**Rat ovary proteome at postnatal day 17 in corn-oil control offspring (1 to 292 of 2338)**

Female Wistar rats were exposed only to the corn-oil vehicle through their mothers, first during pregnancy and then via milk, and their ovaries were collected on postnatal day 17. These are the unexposed reference animals for a study testing mixtures of phthalates, pesticides, UV filters, bisphenol A, butyl paraben and paracetamol. Whole ovaries were lysed, so every cell type of the organ and its blood supply contributes.

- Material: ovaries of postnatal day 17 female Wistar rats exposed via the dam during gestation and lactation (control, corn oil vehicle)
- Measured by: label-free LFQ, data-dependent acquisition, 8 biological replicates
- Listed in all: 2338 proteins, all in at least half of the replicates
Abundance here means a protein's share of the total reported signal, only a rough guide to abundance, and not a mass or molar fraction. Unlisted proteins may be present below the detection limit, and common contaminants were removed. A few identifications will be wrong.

| rank | gene | protein name | abundance (%) |
| --- | --- | --- | --- |
| 1 | Alb | Albumin | 5.5 |
| 2 | Hist1h2bl | Histone H2B type 1 | 3.6 |
| 3 | Actg1 | Actin, cytoplasmic 2 | 3.4 |
| 4 | H4c2 | Histone H4 | 2.3 |
| 5 | H2ac18 | Histone H2A type 2-A | 2.1 |
| 6 | Tubb4b | Tubulin beta-4B chain | 1.8 |
| 7 | Tuba1b/Tuba4a | Tubulin alpha-1B chain | 1.7 |
| 8 | Hist2h3c2 | Histone H3 | 1.5 |
| 9 | Eef1a1 | Elongation factor 1-alpha 1 | 1.4 |
| 10 | Col6a3 |  | 1.4 |
| 11 | H2aj/H2ac25 | Histone H2A.J | 1.4 |
| 12 | Gapdh | Glyceraldehyde-3-phosphate dehydrogenase | 1.2 |
| 13 | Tf | Serotransferrin | 1.2 |
| 14 | Hmgcs2 | Hydroxymethylglutaryl-CoA synthase, mitochondrial | 0.89 |
| 15 | Gsta3 | Glutathione S-transferase alpha-3 | 0.83 |
| 16 | Ptbp1 | Polypyrimidine tract-binding protein 1 | 0.8 |
| 17 | Atp5f1b | ATP synthase F(1) complex catalytic subunit beta, mitochondrial | 0.8 |
| 18 | Eef2 | Elongation factor 2 | 0.76 |
| 19 | Ppia | Peptidyl-prolyl cis-trans isomerase A | 0.75 |
| 20 | Serpinh1 | Serpin H1 | 0.73 |
| 21 | Hspd1 | 60 kDa heat shock protein, mitochondrial | 0.69 |
| 22 | Hsd3b1 | 3 beta-hydroxysteroid dehydrogenase/Delta 5-->4-isomerase type 1 | 0.68 |
| 23 | P11517 | Hemoglobin subunit beta-2 | 0.55 |
| 24 | Hsp90b1 | Endoplasmin | 0.55 |
| 25 | Hspa8 | Heat shock cognate 71 kDa protein | 0.53 |
| 26 | Atp5f1a | ATP synthase F(1) complex subunit alpha, mitochondrial | 0.52 |
| 27 | Afp | Alpha-fetoprotein | 0.51 |
| 28 | Cyp11a1 | Cholesterol side-chain cleavage enzyme, mitochondrial | 0.49 |
| 29 | Vim | Vimentin | 0.48 |
| 30 | Pebp1 | Phosphatidylethanolamine-binding protein 1 | 0.47 |
| 31 | Flna |  | 0.45 |
| 32 | Hba1 | Hemoglobin subunit alpha-1/2 | 0.43 |
| 33 | Slc25a5 | ADP/ATP translocase 2 | 0.43 |
| 34 | Gstm2 | Glutathione S-transferase Mu 2 | 0.42 |
| 35 | Akr1b8 |  | 0.4 |
| 36 | Ldha | L-lactate dehydrogenase A chain | 0.39 |
| 37 | Cltc | Clathrin heavy chain 1 | 0.38 |
| 38 | Hnrnpa2b1 | Heterogeneous nuclear ribonucleoproteins A2/B1 | 0.37 |
| 39 | Aldh2 | Aldehyde dehydrogenase, mitochondrial | 0.37 |
| 40 | Tkt | Transketolase | 0.36 |
| 41 | Hnrnpu | Heterogeneous nuclear ribonucleoprotein U | 0.36 |
| 42 | Hnrnpa3 | Heterogeneous nuclear ribonucleoprotein A3 | 0.35 |
| 43 | Vcp | Transitional endoplasmic reticulum ATPase | 0.34 |
| 44 | Tubb5 | Tubulin beta-5 chain | 0.33 |
| 45 | Col6a1 | Collagen alpha-1(VI) chain | 0.33 |
| 46 | Pdia3 | Protein disulfide-isomerase A3 | 0.32 |
| 47 | Hnrnpk | Heterogeneous nuclear ribonucleoprotein K | 0.32 |
| 48 | Eno1 | Alpha-enolase | 0.31 |
| 49 | Q6LED0 | Histone H3.1 | 0.31 |
| 50 | Ass1 | Argininosuccinate synthase | 0.3 |
| 51 | Pgk1 | Phosphoglycerate kinase 1 | 0.29 |
| 52 | Hspa5 | Endoplasmic reticulum chaperone BiP | 0.29 |
| 53 | Aldoa | Fructose-bisphosphate aldolase A | 0.28 |
| 54 | Pkm | Pyruvate kinase PKM | 0.28 |
| 55 | Eef1g | Elongation factor 1-gamma | 0.28 |
| 56 | Uba1 | Ubiquitin-like modifier-activating enzyme 1 | 0.28 |
| 57 | Akr1b1 | Aldo-keto reductase family 1 member B1 | 0.27 |
| 58 | Col6a2 | Collagen type VI alpha 2 chain | 0.27 |
| 59 | Cfl1 | Cofilin-1 | 0.27 |
| 60 | Ywhae | 14-3-3 protein epsilon | 0.27 |
| 61 | Rpsa | Small ribosomal subunit protein uS2 | 0.27 |
| 62 | Padi6 | Protein-arginine deiminase | 0.26 |
| 63 | Hadha | Trifunctional enzyme subunit alpha, mitochondrial | 0.26 |
| 64 | Park7 | Parkinson disease protein 7 homolog | 0.26 |
| 65 | Hsp90ab1 | Heat shock protein HSP 90-beta | 0.25 |
| 66 | Prdx2 | Peroxiredoxin-2 | 0.25 |
| 67 | Actn1 | Alpha-actinin-1 | 0.25 |
| 68 | Ldhb | L-lactate dehydrogenase B chain | 0.25 |
| 69 | Cbr1 |  | 0.24 |
| 70 | H3-3b | Histone H3.3 | 0.23 |
| 71 | Hnrnpl | Heterogeneous nuclear ribonucleoprotein L | 0.23 |
| 72 | Anxa2 | Annexin A2 | 0.23 |
| 73 | Calr | Calreticulin | 0.22 |
| 74 | Rpl7 | Large ribosomal subunit protein uL30 | 0.21 |
| 75 | Hsd3b | 3 beta-hydroxysteroid dehydrogenase/Delta 5-->4-isomerase type 2 | 0.21 |
| 76 | Ganab | Glucosidase II alpha subunit | 0.21 |
| 77 | Dpysl2 | Dihydropyrimidinase-related protein 2 | 0.21 |
| 78 | Pgam1 | Phosphoglycerate mutase 1 | 0.2 |
| 79 | Gdi2 | Rab GDP dissociation inhibitor beta | 0.2 |
| 80 | Me1 | NADP-dependent malic enzyme | 0.2 |
| 81 | Hnrnpm | Heterogeneous nuclear ribonucleoprotein M | 0.2 |
| 82 | Anxa6 | Annexin A6 | 0.2 |
| 83 | Prdx1 | Peroxiredoxin-1 | 0.2 |
| 84 | Hspe1 | 10 kDa heat shock protein, mitochondrial | 0.2 |
| 85 | Acaa2 | 3-ketoacyl-CoA thiolase, mitochondrial | 0.2 |
| 86 | P4hb | Protein disulfide-isomerase | 0.2 |
| 87 | Apoa1 | Apolipoprotein A-I | 0.2 |
| 88 | Hnrnpf | Heterogeneous nuclear ribonucleoprotein F | 0.19 |
| 89 | Rplp1 | Large ribosomal subunit protein P1 | 0.19 |
| 90 | Idh2 | Isocitrate dehydrogenase [NADP], mitochondrial | 0.19 |
| 91 | Uchl1 | Ubiquitin carboxyl-terminal hydrolase isozyme L1 | 0.19 |
| 92 | Gsta4 | Glutathione S-transferase alpha-4 | 0.18 |
| 93 | Isyna1 | Inositol-3-phosphate synthase 1 | 0.18 |
| 94 | Myl6 | Myosin light polypeptide 6 | 0.18 |
| 95 | Cs | Citrate synthase, mitochondrial | 0.18 |
| 96 | Cox6a1 | Cytochrome c oxidase subunit 6A1, mitochondrial | 0.18 |
| 97 | Ran/Rasl2-9 | GTP-binding nuclear protein Ran | 0.17 |
| 98 | Gstm1 | Glutathione S-transferase Mu 1 | 0.17 |
| 99 | Hnrnpa1 | Heterogeneous nuclear ribonucleoprotein A1 | 0.17 |
| 100 | Tpi1 | Triosephosphate isomerase | 0.17 |
| 101 | C3 | Complement C3 | 0.17 |
| 102 | Gstp1 | Glutathione S-transferase P | 0.17 |
| 103 | Prdx6 | Peroxiredoxin-6 | 0.16 |
| 104 | Ahnak |  | 0.16 |
| 105 | Phb1 | Prohibitin 1 | 0.16 |
| 106 | Akr1c9 | 3-alpha-hydroxysteroid dehydrogenase | 0.16 |
| 107 | H4f3 | H1.3 linker histone, cluster member | 0.15 |
| 108 | Ddx39b | Spliceosome RNA helicase Ddx39b | 0.15 |
| 109 | Pdia6 | Protein disulfide-isomerase A6 | 0.15 |
| 110 | Rack1 | Small ribosomal subunit protein RACK1 | 0.15 |
| 111 | Gpi | Glucose-6-phosphate isomerase | 0.15 |
| 112 | Calm1 | Calmodulin | 0.15 |
| 113 | Anxa5 | Annexin A5 | 0.15 |
| 114 | Pfn1 | Profilin-1 | 0.15 |
| 115 | Rps15 | Small ribosomal subunit protein uS19 | 0.15 |
| 116 | Hadhb | Trifunctional enzyme subunit beta, mitochondrial | 0.15 |
| 117 | Hnrnpd | Heterogeneous nuclear ribonucleoprotein D0 | 0.15 |
| 118 | Nono | Non-POU domain-containing octamer-binding protein | 0.15 |
| 119 | Npm1 | Nucleophosmin | 0.15 |
| 120 | Tln1 | Talin 1 | 0.14 |
| 121 | Got2 | Aspartate aminotransferase, mitochondrial | 0.14 |
| 122 | Mdh1 | Malate dehydrogenase, cytoplasmic | 0.14 |
| 123 | Eif4a1 | RNA helicase | 0.14 |
| 124 | Prkar2b | cAMP-dependent protein kinase type II-beta regulatory subunit | 0.14 |
| 125 | Hnrnpab | Heterogeneous nuclear ribonucleoprotein A/B | 0.14 |
| 126 | Hbb | Hemoglobin subunit beta-1 | 0.14 |
| 127 | Mdh2 | Malate dehydrogenase, mitochondrial | 0.14 |
| 128 | Cct2 | T-complex protein 1 subunit beta | 0.14 |
| 129 | Cct7 | T-complex protein 1 subunit eta | 0.13 |
| 130 | Got1 | Aspartate aminotransferase, cytoplasmic | 0.13 |
| 131 | Rpl3 | Large ribosomal subunit protein uL3 | 0.13 |
| 132 | Rpl4 | Large ribosomal subunit protein uL4 | 0.13 |
| 133 | Acsbg1 | Long-chain-fatty-acid--CoA ligase ACSBG1 | 0.13 |
| 134 | Ywhaq | 14-3-3 protein theta | 0.13 |
| 135 | Eif5a | Eukaryotic translation initiation factor 5A-1 | 0.13 |
| 136 | Vdac1 | Non-selective voltage-gated ion channel VDAC1 | 0.13 |
| 137 | Cnn3 | Calponin-3 | 0.13 |
| 138 | Tardbp |  | 0.12 |
| 139 | Cct6a | T-complex protein 1 subunit zeta | 0.12 |
| 140 | Rbbp7 | Histone-binding protein RBBP7 | 0.12 |
| 141 | Pabpc1 | Polyadenylate-binding protein 1 | 0.12 |
| 142 | Ywhag | 14-3-3 protein gamma | 0.12 |
| 143 | Ckb | Creatine kinase B-type | 0.12 |
| 144 | Phb2 | Prohibitin-2 | 0.12 |
| 145 | Pygb | Glycogen phosphorylase, brain form | 0.12 |
| 146 | Lgals1 | Galectin-1 | 0.12 |
| 147 | Aldh9a1 | 4-trimethylaminobutyraldehyde dehydrogenase | 0.12 |
| 148 | Nme2 | Nucleoside diphosphate kinase B | 0.12 |
| 149 | S100a11 | Protein S100-A11 | 0.12 |
| 150 | Ahsg | Alpha-2-HS-glycoprotein | 0.11 |
| 151 | Hyou1 | Hypoxia up-regulated protein 1 | 0.11 |
| 152 | Copa | Coatomer subunit alpha | 0.11 |
| 153 | Rps3 | Small ribosomal subunit protein uS3 | 0.11 |
| 154 | Rps10l6 | Small ribosomal subunit protein eS10 | 0.11 |
| 155 | Dync1h1 | Cytoplasmic dynein 1 heavy chain 1 | 0.11 |
| 156 | Actn4 | Alpha-actinin-4 | 0.11 |
| 157 | Rps4x | Small ribosomal subunit protein eS4 | 0.11 |
| 158 | Col14a1 | Collagen alpha-1(XIV) chain | 0.11 |
| 159 | Snd1 | Staphylococcal nuclease domain-containing protein 1 | 0.11 |
| 160 | Hspa4 | Heat shock 70 kDa protein 4 | 0.11 |
| 161 | Ppib | Peptidyl-prolyl cis-trans isomerase B | 0.11 |
| 162 | Sptan1 | Spectrin alpha chain, non-erythrocytic 1 | 0.11 |
| 163 | Pnp | Purine nucleoside phosphorylase | 0.11 |
| 164 | Rps2 | Small ribosomal subunit protein uS5 | 0.1 |
| 165 | Trim28 | Transcription intermediary factor 1-beta | 0.1 |
| 166 | Tuba1a | Tubulin alpha-1A chain | 0.1 |
| 167 | Aco2 | Aconitate hydratase, mitochondrial | 0.1 |
| 168 | Rbm3 | RNA-binding protein 3 | 0.1 |
| 169 | Ppp2cb/Ppp2ca | Serine/threonine-protein phosphatase 2A catalytic subunit beta isoform | 0.1 |
| 170 | Fdxr | NADPH:adrenodoxin oxidoreductase, mitochondrial | 0.099 |
| 171 | Glud1 | Glutamate dehydrogenase 1, mitochondrial | 0.099 |
| 172 | Dstn | Destrin | 0.098 |
| 173 | Cct5 | T-complex protein 1 subunit epsilon | 0.096 |
| 174 | Cap1 | Adenylyl cyclase-associated protein 1 | 0.094 |
| 175 | Psmb2 | Proteasome subunit beta type-2 | 0.093 |
| 176 | Txndc5 | Thioredoxin domain-containing protein 5 | 0.093 |
| 177 | Hspa9 | Stress-70 protein, mitochondrial | 0.091 |
| 178 | Cand1 | Cullin-associated NEDD8-dissociated protein 1 | 0.091 |
| 179 | Hsd17b4 | Peroxisomal multifunctional enzyme type 2 | 0.09 |
| 180 | Tpt1 | Translationally-controlled tumor protein | 0.09 |
| 181 | Kpnb1 | Importin subunit beta-1 | 0.09 |
| 182 | Acly | ATP-citrate synthase | 0.089 |
| 183 | Cyc1 | Cytochrome c-1 | 0.089 |
| 184 | Cyp17a1 | Steroid 17-alpha-hydroxylase/17,20 lyase | 0.089 |
| 185 | Pcbp2 | Poly(RC) binding protein 2 | 0.088 |
| 186 | Tcp1 | T-complex protein 1 subunit alpha | 0.087 |
| 187 | Usp5 | Ubiquitin carboxyl-terminal hydrolase | 0.087 |
| 188 | Rplp0 | Large ribosomal subunit protein uL10 | 0.086 |
| 189 | Aldh1a1 | Aldehyde dehydrogenase 1A1 | 0.086 |
| 190 | Eprs1 | Bifunctional glutamate/proline--tRNA ligase | 0.086 |
| 191 | Actr3 | Actin-related protein 3 | 0.085 |
| 192 | Pgd | 6-phosphogluconate dehydrogenase, decarboxylating | 0.085 |
| 193 | Macroh2a1 | Core histone macro-H2A.1 | 0.084 |
| 194 | Pls3 | Plastin-3 | 0.084 |
| 195 | Rps3a | Small ribosomal subunit protein eS1 | 0.084 |
| 196 | Rpl7a | Large ribosomal subunit protein eL8 | 0.084 |
| 197 | Txn | Thioredoxin | 0.084 |
| 198 | Ywhaz | 14-3-3 protein zeta/delta | 0.084 |
| 199 | Ahcy | Adenosylhomocysteinase | 0.083 |
| 200 | Rps13 | Small ribosomal subunit protein uS15 | 0.083 |
| 201 | Tagln2 | Transgelin-2 | 0.083 |
| 202 | Sdha | Succinate dehydrogenase [ubiquinone] flavoprotein subunit, mitochondrial | 0.082 |
| 203 | Idh1 | Isocitrate dehydrogenase [NADP] cytoplasmic | 0.082 |
| 204 | Rpl15 | Large ribosomal subunit protein eL15 | 0.081 |
| 205 | Rps5 | Small ribosomal subunit protein uS7 | 0.08 |
| 206 | Prdx3 | Thioredoxin-dependent peroxide reductase, mitochondrial | 0.08 |
| 207 | Acadl | Long-chain specific acyl-CoA dehydrogenase, mitochondrial | 0.08 |
| 208 | Rps8 | Small ribosomal subunit protein eS8 | 0.08 |
| 209 | Atp5pb | ATP synthase peripheral stalk subunit b, mitochondrial | 0.08 |
| 210 | Lmnb1 | Lamin-B1 | 0.079 |
| 211 | Gnb2 | Guanine nucleotide-binding protein G(I)/G(S)/G(T) subunit beta-2 | 0.079 |
| 212 | Rpl5 | Large ribosomal subunit protein uL18 | 0.079 |
| 213 | Arhgdia | Rho GDP-dissociation inhibitor 1 | 0.078 |
| 214 | Cct3 | T-complex protein 1 subunit gamma | 0.078 |
| 215 | Paics | Bifunctional phosphoribosylaminoimidazole carboxylase/phosphoribosylaminoimidazole succinocarboxamide synthetase | 0.078 |
| 216 | Plod2 | procollagen-lysine 5-dioxygenase | 0.078 |
| 217 | Tagln | Transgelin | 0.077 |
| 218 | Rpl18a | Large ribosomal subunit protein eL20 | 0.077 |
| 219 | Rps15a | Small ribosomal subunit protein uS8 | 0.076 |
| 220 | Eef1b2 | Elongation factor 1-beta | 0.076 |
| 221 | Myl9 | Myosin regulatory light polypeptide 9 | 0.076 |
| 222 | Atp5po | ATP synthase peripheral stalk subunit OSCP, mitochondrial | 0.076 |
| 223 | Aprt | Adenine phosphoribosyltransferase | 0.075 |
| 224 | Selenbp1 | Methanethiol oxidase | 0.075 |
| 225 | Ppp2r1a | Protein phosphatase 2 scaffold subunit A alpha | 0.075 |
| 226 | Vars1 | Valine--tRNA ligase | 0.075 |
| 227 | Rps7 | Small ribosomal subunit protein eS7 | 0.075 |
| 228 | Alyref | Aly/REF export factor | 0.074 |
| 229 | Ddx17 | RNA helicase | 0.074 |
| 230 | Rpl9 | Large ribosomal subunit protein uL6 | 0.073 |
| 231 | Iqgap1 |  | 0.073 |
| 232 | Gstt2 | Glutathione S-transferase theta-2 | 0.073 |
| 233 | Sfpq |  | 0.072 |
| 234 | Rbbp4 | RB binding protein 4, chromatin remodeling factor like 1 | 0.072 |
| 235 | Hpx | Hemopexin | 0.072 |
| 236 | Mif | Macrophage migration inhibitory factor | 0.072 |
| 237 | Slc25a4 | ADP/ATP translocase 1 | 0.072 |
| 238 | Ddost | Dolichyl-diphosphooligosaccharide--protein glycosyltransferase 48 kDa subunit | 0.072 |
| 239 | Pafah1b2 | Platelet-activating factor acetylhydrolase IB subunit alpha2 | 0.072 |
| 240 | Rpl6 | Large ribosomal subunit protein eL6 | 0.071 |
| 241 | Rpn1 | Dolichyl-diphosphooligosaccharide--protein glycosyltransferase subunit 1 | 0.071 |
| 242 | Sod1 | Superoxide dismutase [Cu-Zn] | 0.071 |
| 243 | Slc25a3 | Solute carrier family 25 member 3 | 0.071 |
| 244 | Hint1 | Adenosine 5'-monophosphoramidase HINT1 | 0.071 |
| 245 | Nme1 | Nucleoside diphosphate kinase A | 0.07 |
| 246 | Tgm2 | Protein-glutamine gamma-glutamyltransferase 2 | 0.07 |
| 247 | Etfa | Electron transfer flavoprotein subunit alpha, mitochondrial | 0.07 |
| 248 | Lum | Lumican | 0.07 |
| 249 | Atic | Bifunctional purine biosynthesis protein ATIC | 0.07 |
| 250 | Hnrnpa0 | Heterogeneous nuclear ribonucleoprotein A0 | 0.069 |
| 251 | Fasn | Fatty acid synthase | 0.069 |
| 252 | Gstm5 | Glutathione S-transferase Mu 5 | 0.069 |
| 253 | Sec31a | Protein transport protein Sec31A | 0.069 |
| 254 | Gdi1 | Rab GDP dissociation inhibitor alpha | 0.068 |
| 255 | Rpl11 | Large ribosomal subunit protein uL5 | 0.068 |
| 256 | Ptbp3 | Polypyrimidine tract-binding protein 3 | 0.067 |
| 257 | G6pdx | Glucose-6-phosphate 1-dehydrogenase | 0.067 |
| 258 | Wdr1 | WD repeat-containing protein 1 | 0.066 |
| 259 | Ssb | Lupus La protein homolog | 0.066 |
| 260 | Taldo1 | Transaldolase | 0.065 |
| 261 | Fus | Fus RNA binding protein | 0.065 |
| 262 | Akr1a1 | Aldo-keto reductase family 1 member A1 | 0.065 |
| 263 | Septin2 | Septin-2 | 0.065 |
| 264 | Vcl | Vinculin | 0.064 |
| 265 | Ddt | D-dopachrome decarboxylase | 0.064 |
| 266 | Hsd17b10 | 3-hydroxyacyl-CoA dehydrogenase type-2 | 0.064 |
| 267 | Hmgb1 | High mobility group protein B1 | 0.064 |
| 268 | Hnrnph1 | Heterogeneous nuclear ribonucleoprotein H | 0.064 |
| 269 | Igg-2a | Ig gamma-2A chain C region | 0.063 |
| 270 | Banf1 | Barrier-to-autointegration factor | 0.063 |
| 271 | Pa2g4 | Proliferation-associated protein 2G4 | 0.063 |
| 272 | Dhx9 | RNA helicase | 0.063 |
| 273 | Mug1 | Murinoglobulin-1 | 0.063 |
| 274 | Prps2 | Ribose-phosphate pyrophosphokinase 2 | 0.063 |
| 275 | Apex1 | DNA repair nuclease/redox regulator APEX1 | 0.063 |
| 276 | C1qbp | Complement component 1 Q subcomponent-binding protein, mitochondrial | 0.063 |
| 277 | Sec23a | Protein transport protein SEC23 | 0.062 |
| 278 | Rpl17 | Large ribosomal subunit protein uL22 | 0.062 |
| 279 | Rps12 | Small ribosomal subunit protein eS12 | 0.062 |
| 280 | Psma1 | Proteasome subunit alpha type-1 | 0.062 |
| 281 | Hsp90aa1 | Heat shock protein HSP 90-alpha | 0.062 |
| 282 | Prpf8 | Pre-mRNA-processing-splicing factor 8 | 0.062 |
| 283 | Septin7 | Septin-7 | 0.062 |
| 284 | Nutf2 | Nuclear transport factor 2 | 0.062 |
| 285 | Cox5a | Cytochrome c oxidase subunit 5A, mitochondrial | 0.061 |
| 286 | Rps17 | Small ribosomal subunit protein eS17 | 0.061 |
| 287 | Aco1 | Aconitate hydratase | 0.061 |
| 288 | Hspg2 | Heparan sulfate proteoglycan 2 | 0.061 |
| 289 | Set | Protein SET | 0.061 |
| 290 | Matr3 | Matrin-3 | 0.06 |
| 291 | Ogdh | 2-oxoglutarate dehydrogenase complex component E1 | 0.06 |
| 292 | Psmb1 | Proteasome subunit beta type-1 | 0.06 |

Histones, actin and tubulins dominate alongside albumin, typical of a cellular tissue with a substantial plasma component. Transferrin, haemoglobin and alpha-fetoprotein, the last still circulating at high levels in suckling pups, come from blood. The cholesterol side-chain cleavage enzyme and 3-beta-hydroxysteroid dehydrogenase point to steroid-producing follicle cells.